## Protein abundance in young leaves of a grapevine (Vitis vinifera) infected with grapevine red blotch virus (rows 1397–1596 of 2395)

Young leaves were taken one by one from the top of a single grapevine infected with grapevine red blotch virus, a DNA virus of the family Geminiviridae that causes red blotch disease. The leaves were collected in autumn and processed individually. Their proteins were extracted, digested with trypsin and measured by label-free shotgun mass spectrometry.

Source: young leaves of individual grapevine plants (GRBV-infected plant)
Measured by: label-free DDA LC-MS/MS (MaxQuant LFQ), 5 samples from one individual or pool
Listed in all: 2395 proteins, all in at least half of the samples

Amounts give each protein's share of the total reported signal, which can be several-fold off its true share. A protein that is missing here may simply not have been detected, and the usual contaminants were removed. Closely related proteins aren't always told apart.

| Gene | Name | Abundance (ppm) | Found in |
| --- | --- | --- | --- |
| VIT_05s0020g04600 | Photosynthetic NDH subunit of subcomplex B 5, chloroplastic | 22 | 5/5 |
| VIT_02s0012g02160 | Glycerol-3-phosphate acyltransferase, chloroplastic | 22 | 5/5 |
| VIT_15s0046g02010 | Mitogen-activated protein kinase | 22 | 5/5 |
| VIT_10s0003g04360 | DNA damage-binding protein 1 | 22 | 3/5 |
| VIT_09s0002g05110 | Integrase catalytic domain-containing protein | 22 | 5/5 |
| VIT_12s0034g01140 | Basic blue protein | 22 | 5/5 |
| VIT_18s0001g14360 | Tubulin beta chain | 22 | 4/5 |
| VIT_04s0008g07020 | Rieske domain-containing protein | 22 | 5/5 |
| VIT_19s0177g00340 | Protein LHCP TRANSLOCATION DEFECT | 22 | 5/5 |
| VIT_01s0011g01820 | KOW domain-containing protein | 22 | 5/5 |
| VIT_07s0005g00250 | Co-chaperone protein p23 | 22 | 5/5 |
| VIT_15s0021g01370 | Uncharacterized protein | 22 | 5/5 |
| VIT_04s0023g01900 | AAA+ ATPase domain-containing protein | 22 | 4/5 |
| VIT_16s0098g00970 | Uncharacterized protein | 21 | 3/5 |
| VIT_18s0001g00470 | L-ascorbate oxidase-like | 21 | 5/5 |
| VIT_17s0000g06180 | AB hydrolase-1 domain-containing protein | 21 | 5/5 |
| VIT_17s0000g07450 | glycerophosphodiester phosphodiesterase | 21 | 4/5 |
| VIT_11s0016g02350 | Methyltransferase type 11 domain-containing protein | 21 | 5/5 |
| VIT_12s0035g01740 | dynamin GTPase | 21 | 5/5 |
| VIT_05s0020g01980 | Acyl carrier protein | 21 | 4/5 |
| VIT_11s0037g00080 | 40S ribosomal protein S12 | 21 | 3/5 |
| VIT_11s0037g00850 | Uncharacterized protein | 21 | 5/5 |
| VIT_07s0005g01650 | Nodal modulator 1 | 21 | 5/5 |
| A2SXS2 | Uricase | 21 | 4/5 |
| VIT_03s0038g01380 | EF-hand domain-containing protein | 21 | 4/5 |
| VIT_02s0025g04560 | Amine oxidase | 21 | 5/5 |
| VIT_17s0000g04540 | phosphopyruvate hydratase | 21 | 5/5 |
| VIT_07s0031g00820 | Methionine aminopeptidase | 21 | 5/5 |
| VIT_08s0040g03300 | Histone H2A | 21 | 3/5 |
| VIT_12s0057g01000 | Transmembrane protein | 21 | 3/5 |
| VIT_06s0004g08180 | Eukaryotic translation initiation factor 2 subunit beta | 21 | 5/5 |
| VIT_05s0062g00130 | Protein transport protein SEC23 | 21 | 5/5 |
| VIT_11s0016g05750 | BED-type domain-containing protein | 21 | 5/5 |
| VITISV_014803 | Indeterminate(ID)-domain 5 | 21 | 5/5 |
| VIT_11s0118g00670 | Large ribosomal subunit protein eL14 domain-containing protein | 21 | 5/5 |
| VIT_05s0094g01480 | 4-hydroxy-tetrahydrodipicolinate reductase | 21 | 5/5 |
| SIP1 | Seed imbibition protein 1 | 21 | 5/5 |
| VIT_00s0533g00020 | FAD-binding domain-containing protein | 21 | 5/5 |
| VIT_14s0068g01280 | V-type proton ATPase subunit C | 21 | 5/5 |
| VIT_14s0066g01900 | Ferredoxin-thioredoxin reductase, catalytic chain | 21 | 5/5 |
| VIT_00s0615g00030 | mannitol dehydrogenase | 21 | 5/5 |
| VIT_00s0225g00050 | Protein DETOXIFICATION | 21 | 3/5 |
| VIT_01s0150g00200 | Peptidylprolyl isomerase | 21 | 5/5 |
| VITISV_043311 | MIF4G domain-containing protein | 21 | 5/5 |
| VIT_02s0025g04250 | Thaumatin-like protein | 21 | 4/5 |
| VIT_00s1372g00020 | GTP-binding protein YPTM2 | 20 | 4/5 |
| VIT_08s0040g02470 | inorganic diphosphatase | 20 | 5/5 |
| VIT_04s0008g00820 | K Homology domain-containing protein | 20 | 5/5 |
| VIT_11s0016g02080 | Serine aminopeptidase S33 domain-containing protein | 20 | 5/5 |
| VIT_12s0028g01100 | NADP-dependent oxidoreductase domain-containing protein | 20 | 5/5 |
| VIT_17s0000g00870 | D-cysteine desulfhydrase | 20 | 5/5 |
| VIT_06s0061g00080 | Saccharopine dehydrogenase NADP binding domain-containing protein | 20 | 5/5 |
| ifrl6 | Isoflavone reductase-like protein 6 | 20 | 5/5 |
| VIT_07s0031g01640 | ABC transporter F family member 5 | 20 | 4/5 |
| VIT_19s0014g01710 | EF-hand domain-containing protein | 20 | 5/5 |
| VIT_10s0003g00360 | Uncharacterized protein | 20 | 5/5 |
| VIT_13s0019g05380 | Uncharacterized protein | 20 | 5/5 |
| VIT_18s0001g07340 | Peptidase A1 domain-containing protein | 20 | 3/5 |
| VIT_14s0060g00120 | Germin-like protein 2 | 20 | 5/5 |
| VIT_11s0016g01870 | Acetyltransferase component of pyruvate dehydrogenase complex | 20 | 5/5 |
| VIT_08s0040g03320 | Arginine biosynthesis bifunctional protein ArgJ, chloroplastic | 20 | 5/5 |
| VIT_18s0001g13250 | Thioredoxin | 20 | 5/5 |
| VIT_10s0003g00010 | S5 DRBM domain-containing protein | 20 | 5/5 |
| VITISV_003070 | Uridine 5'-monophosphate synthase | 20 | 4/5 |
| VIT_09s0002g01090 | Flavonoid 3'-monooxygenase | 20 | 3/5 |
| VIT_14s0036g00480 | Tyrosine--tRNA ligase | 20 | 5/5 |
| VIT_03s0038g00380 | D-ribulose kinase | 20 | 5/5 |
| VIT_00s0612g00020 | Mitochondrial pyruvate carrier | 20 | 5/5 |
| VIT_08s0007g06150 | 60S ribosomal protein L6 | 20 | 5/5 |
| VIT_04s0023g00820 | ER membrane protein complex subunit 10 | 20 | 5/5 |
| VITISV_011749 | 60S ribosomal protein L17-2 | 20 | 5/5 |
| VITISV_040668 | Peptidase M16C associated domain-containing protein | 20 | 5/5 |
| VIT_14s0108g01040 | K Homology domain-containing protein | 20 | 5/5 |
| VIT_10s0116g01920 | Uncharacterized protein | 20 | 4/5 |
| VIT_16s0115g00080 | 50S ribosomal protein L35 | 20 | 4/5 |
| VIT_14s0068g02030 | Mitochondrial import receptor subunit TOM20 | 20 | 5/5 |
| VIT_12s0057g01250 | SET domain-containing protein | 20 | 4/5 |
| VITISV_034450 | Asparagine synthetase [glutamine-hydrolyzing] | 20 | 5/5 |
| VIT_12s0057g00020 | Protein thylakoid formation 1, chloroplastic | 19 | 5/5 |
| VIT_16s0050g00870 | C2 domain-containing protein | 19 | 5/5 |
| VIT_02s0025g03480 | Kinesin-like protein KIN-14J | 19 | 5/5 |
| VIT_19s0015g01690 | Fe-S metabolism associated domain-containing protein | 19 | 5/5 |
| VIT_19s0014g00550 | TOM1-like protein 1 | 19 | 5/5 |
| VIT_07s0129g00180 | Calcium-transporting ATPase | 19 | 3/5 |
| VIT_18s0166g00300 | Histidinol dehydrogenase, chloroplastic | 19 | 5/5 |
| VIT_00s1569g00010 | Uncharacterized protein | 19 | 5/5 |
| VIT_13s0019g03860 | ATP synthase subunit d, mitochondrial | 19 | 5/5 |
| VIT_03s0038g02340 | HECT-type E3 ubiquitin transferase | 19 | 5/5 |
| VITISV_043507 | STI1 domain-containing protein | 19 | 4/5 |
| VIT_14s0083g00070 | Thylakoid membrane protein slr0575 | 19 | 5/5 |
| VIT_01s0127g00270 | Signal recognition particle receptor subunit beta | 19 | 4/5 |
| VIT_07s0104g00480 | Uncharacterized protein | 19 | 5/5 |
| VITISV_028784 | non-specific serine/threonine protein kinase | 19 | 5/5 |
| VIT_17s0000g01200 | CBS domain-containing protein CBSCBSPB1 | 19 | 5/5 |
| VIT_19s0085g00820 | Inosine-5-monophosphate dehydrogenase | 19 | 5/5 |
| VIT_01s0011g00560 | Plasma membrane-associated cation-binding protein 1 | 19 | 4/5 |
| VIT_08s0040g01400 | TPM domain-containing protein | 19 | 4/5 |
| VIT_05s0094g00550 | Acyl-[acyl-carrier-protein] desaturase | 19 | 4/5 |
| VIT_07s0031g03200 | Ferrochelatase | 19 | 5/5 |
| VITISV_042376 | Ribosomal protein L3 | 19 | 5/5 |
| VITISV_012454 | Dihydrodipicolinate reductase-like protein CRR1, chloroplastic | 19 | 5/5 |
| VIT_08s0058g01450 | Protein kinase domain-containing protein | 19 | 5/5 |
| VIT_08s0056g01640 | Aconitase/3-isopropylmalate dehydratase large subunit alpha/beta/alpha domain-containing protein | 19 | 5/5 |
| VIT_08s0105g00310 | Rhodanese domain-containing protein | 19 | 5/5 |
| VIT_08s0032g00440 | t-SNARE coiled-coil homology domain-containing protein | 19 | 5/5 |
| VIT_09s0002g02150 | Histone-binding protein RBBP4-like N-terminal domain-containing protein | 19 | 5/5 |
| VIT_10s0003g00250 | Alpha-1,4 glucan phosphorylase | 19 | 5/5 |
| VIT_18s0001g08630 | DUF3054 domain-containing protein | 19 | 5/5 |
| VIT_06s0004g02620 | Phenylalanine ammonia-lyase | 19 | 4/5 |
| VIT_06s0004g01180 | Peroxidase | 19 | 5/5 |
| VIT_18s0001g11150 | Peptidase S9 prolyl oligopeptidase catalytic domain-containing protein | 19 | 4/5 |
| VIT_13s0067g03210 | ABC1 atypical kinase-like domain-containing protein | 19 | 4/5 |
| VIT_09s0018g01890 | Uncharacterized protein | 19 | 5/5 |
| VIT_13s0019g00810 | methionine--tRNA ligase | 18 | 5/5 |
| VIT_11s0016g00830 | Methylthioribose-1-phosphate isomerase | 18 | 4/5 |
| VIT_06s0004g05890 | Neutral ceramidase | 18 | 4/5 |
| VIT_07s0005g06490 | 60S ribosomal protein L13a-4 | 18 | 4/5 |
| VIT_04s0008g06210 | Flotillin-like | 18 | 5/5 |
| VIT_07s0129g00620 | Metal transporter Nramp3 | 18 | 5/5 |
| CTr8 | Copper transporter | 18 | 5/5 |
| VIT_08s0058g00320 | E1 ubiquitin-activating enzyme | 18 | 5/5 |
| VIT_04s0008g02840 | Putative gamma-glutamylcyclotransferase | 18 | 4/5 |
| VIT_18s0001g08260 | Xylulose kinase | 18 | 5/5 |
| VIT_18s0001g01430 | Uncharacterized protein | 18 | 3/5 |
| VIT_14s0060g00230 | Pectin acetylesterase | 18 | 4/5 |
| VITISV_021053 | Band 7 domain-containing protein | 18 | 5/5 |
| VIT_03s0017g01930 | Cytochrome P450 97B2, chloroplastic | 18 | 5/5 |
| VIT_13s0106g00350 | GDSL esterase/lipase | 18 | 5/5 |
| VIT_11s0016g04710 | Serine-threonine kinase receptor-associated protein | 18 | 5/5 |
| VIT_03s0038g01930 | Peptidyl-prolyl cis-trans isomerase | 18 | 4/5 |
| VIT_19s0015g01380 | Enhancer of mRNA-decapping protein 4 | 18 | 5/5 |
| VIT_16s0039g00990 | glutathione transferase | 18 | 4/5 |
| VITISV_033219 | 40S ribosomal protein S21 | 18 | 5/5 |
| VITISV_024651 | Peptidylprolyl isomerase | 18 | 4/5 |
| VIT_06s0080g01230 | DnaJ protein-like | 18 | 5/5 |
| VIT_19s0090g00810 | Glutamine amidotransferase domain-containing protein | 18 | 5/5 |
| VITISV_023376 | HMG box domain-containing protein | 18 | 5/5 |
| VIT_08s0007g07200 | Homogentisate solanesyltransferase, chloroplastic | 18 | 5/5 |
| VITISV_016717 | Rubredoxin-like domain-containing protein | 18 | 5/5 |
| VIT_01s0026g01930 | YdbS-like PH domain-containing protein | 18 | 5/5 |
| VITISV_034639 | P-type Ca(2+) transporter | 18 | 5/5 |
| VIT_05s0049g01790 | Large ribosomal subunit protein uL14 | 17 | 5/5 |
| VIT_14s0171g00280 | Protein TPLATE | 17 | 5/5 |
| VIT_17s0000g00280 | Uncharacterized protein | 17 | 5/5 |
| VIT_09s0002g02200 | Protein ROOT HAIR DEFECTIVE 3 homolog | 17 | 5/5 |
| VIT_13s0139g00170 | Uridine 5'-monophosphate synthase | 17 | 5/5 |
| VIT_01s0011g05210 | phosphoglucomutase (alpha-D-glucose-1,6-bisphosphate-dependent) | 17 | 5/5 |
| VIT_14s0066g00560 | 60S ribosomal protein L27a-3 | 17 | 5/5 |
| VIT_06s0004g02770 | Serine/threonine-protein phosphatase 6 regulatory subunit 3 | 17 | 5/5 |
| VIT_18s0001g06590 | RNA-binding protein CP33, chloroplastic | 17 | 3/5 |
| VITISV_036609 | Dienelactone hydrolase domain-containing protein | 17 | 5/5 |
| VIT_15s0046g00300 | Exportin-2 | 17 | 5/5 |
| VIT_09s0018g01870 | D-3-phosphoglycerate dehydrogenase | 17 | 3/5 |
| VIT_09s0002g06120 | Lipoyl-binding domain-containing protein | 17 | 5/5 |
| VIT_17s0000g02520 | Uncharacterized protein | 17 | 4/5 |
| VIT_13s0156g00070 | RNA helicase | 17 | 5/5 |
| CysP | Cysteine protease RD19A | 17 | 5/5 |
| VIT_02s0012g00560 | Tobamovirus multiplication protein 2A | 17 | 5/5 |
| VIT_05s0049g01840 | Pre-mRNA-processing factor 19 | 17 | 5/5 |
| VIT_04s0023g00670 | W2 domain-containing protein | 17 | 5/5 |
| VIT_17s0000g03820 | Uncharacterized protein | 17 | 5/5 |
| VIT_01s0010g00920 | Uncharacterized protein | 17 | 4/5 |
| VIT_08s0056g00500 | Uncharacterized protein | 17 | 5/5 |
| VITISV_038844 | Nop domain-containing protein | 17 | 5/5 |
| VIT_02s0087g00770 | ABC transporter E family member 2 | 17 | 5/5 |
| VIT_02s0025g02150 | Glutamine-dependent NAD(+) synthetase | 17 | 5/5 |
| VIT_02s0025g04050 | UBX domain-containing protein | 17 | 4/5 |
| VIT_13s0067g03890 | 3-ketoacyl-CoA synthase | 17 | 4/5 |
| VIT_10s0042g01220 | protein-synthesizing GTPase | 17 | 5/5 |
| VIT_07s0130g00350 | serine C-palmitoyltransferase | 17 | 5/5 |
| VIT_14s0108g00270 | Aldose 1-epimerase | 17 | 5/5 |
| VIT_11s0052g00880 | NADPH--cytochrome P450 reductase | 17 | 5/5 |
| VIT_16s0098g01900 | Pectinesterase | 17 | 3/5 |
| VITISV_039839 | ABC-type xenobiotic transporter | 17 | 5/5 |
| VIT_11s0037g00740 | Carboxypeptidase | 17 | 5/5 |
| VIT_05s0020g01880 | NAD(P)-binding Rossmann-fold superfamily protein | 17 | 4/5 |
| VIT_09s0002g01450 | NAD(P)-binding domain-containing protein | 17 | 5/5 |
| VIT_15s0021g01160 | RRM domain-containing protein | 17 | 4/5 |
| VIT_00s0194g00270 | Smr domain-containing protein | 17 | 5/5 |
| VITISV_026771 | Uncharacterized protein | 17 | 4/5 |
| VIT_13s0019g03410 | Peroxisomal nicotinamide adenine dinucleotide carrier | 17 | 4/5 |
| VIT_02s0025g02550 | AB hydrolase-1 domain-containing protein | 17 | 5/5 |
| GATB | Glutamyl-tRNA(Gln) amidotransferase subunit B, chloroplastic/mitochondrial | 17 | 5/5 |
| VIT_18s0001g01270 | Methyltransferase PMT26 | 17 | 4/5 |
| VIT_17s0000g04010 | Actin-related protein 4 | 16 | 5/5 |
| VIT_04s0008g02850 | Proteasome subunit beta type | 16 | 4/5 |
| VIT_12s0035g01150 | Uncharacterized protein | 16 | 5/5 |
| VIT_04s0008g06220 | Small ribosomal subunit protein uS17 N-terminal domain-containing protein | 16 | 4/5 |
| VIT_18s0001g08010 | PB1 domain-containing protein | 16 | 4/5 |
| VIT_06s0004g06170 | Thylakoid soluble phosphoprotein TSP9 | 16 | 5/5 |
| VIT_11s0016g01380 | KH type-2 domain-containing protein | 16 | 5/5 |
| VITISV_008965 | Phosphate transporter | 16 | 5/5 |
| VIT_05s0094g01490 | 6,7-dimethyl-8-ribityllumazine synthase | 16 | 5/5 |
| VIT_08s0007g07020 | poly(A)-specific ribonuclease | 16 | 5/5 |
| VIT_18s0001g09220 | adenine phosphoribosyltransferase | 16 | 5/5 |
| VITISV_031706 | C2 domain-containing protein | 16 | 5/5 |
| VIT_01s0150g00610 | DNA repair RAD52-like protein 2, chloroplastic | 16 | 3/5 |
| VITISV_028706 | Casein kinase II subunit alpha | 16 | 5/5 |
| VIT_08s0007g08490 | Insulin-degrading enzyme-like 1, peroxisomal | 16 | 5/5 |
| VIT_07s0031g01970 | PCI domain-containing protein | 16 | 5/5 |